# Schizosaccharomyces pombe SPBC21B10.08c (Uncharacterized protein C21B10.08c)

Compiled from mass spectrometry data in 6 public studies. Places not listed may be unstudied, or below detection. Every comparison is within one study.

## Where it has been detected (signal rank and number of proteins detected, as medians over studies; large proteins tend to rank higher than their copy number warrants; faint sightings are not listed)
  cultured cells; no. 310 of 1800 (4 studies, 180 to 600)

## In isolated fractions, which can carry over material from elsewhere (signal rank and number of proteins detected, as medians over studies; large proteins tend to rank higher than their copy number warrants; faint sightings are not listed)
  cultured cells, culture medium; no. 150 of 2800 (1 study)

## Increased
  Schizosaccharomyces pombe whole-cell lysates; phosphate-free medium for 4 h vs before starvation: 1.4x
  Schizosaccharomyces pombe whole-cell lysates; phosphate-free medium for 8 h vs before starvation: 1.9x
  Schizosaccharomyces pombe whole-cell lysates; phosphate-free medium for 12 h vs before starvation: 1.8x
  Schizosaccharomyces pombe whole-cell lysates; phosphate-free medium for 24 h vs before starvation: 2.3x

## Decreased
  fission yeast p41-nmt1:slp1 cells grown in EMM; thiamine (4 h, slp1 repression) vs 0 h: 1.8x (n=4)
  fission yeast p41-nmt1:slp1 cells grown in EMM; thiamine (5 h, slp1 repression) vs 0 h: 1.9x (n=4)
  fission yeast p41-nmt1:slp1 cells grown in EMM; thiamine (6 h, slp1 repression) vs 0 h: 3.2x (n=4)